BGN Biglycan, Cavia porcellus

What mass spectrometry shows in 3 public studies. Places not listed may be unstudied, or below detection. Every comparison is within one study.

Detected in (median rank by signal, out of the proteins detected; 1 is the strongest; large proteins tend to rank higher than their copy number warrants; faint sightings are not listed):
  sclera; #140 of 6100 (1 study)
  cochlea; #160 of 1300 (1 study)
  choroid; #2000 of 6700 (1 study)

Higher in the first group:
  left ventricle free wall of guinea pig hearts | aortic constriction plus isoproterenol heart failure vs sham control | 2.2-fold (n=4)